== Gallus gallus Methionine--tRNA ligase, cytoplasmic (MARS) [A0A1D5PA60] ==

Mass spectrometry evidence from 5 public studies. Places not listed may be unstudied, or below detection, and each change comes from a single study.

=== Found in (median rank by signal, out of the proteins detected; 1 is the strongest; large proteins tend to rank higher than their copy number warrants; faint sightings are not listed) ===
DT40 cells	no. 470 of 6100 (1 study)
bursa of Fabricius (Gallus gallus with Reticuloendotheliosis virus)	no. 720 of 5600 (1 study)
chondrogenic micromass culture	no. 1100 of 5900 (1 study)
midbrain	no. 1200 of 5800 (1 study)
skeletal muscle	no. 720 of 1000 (1 study)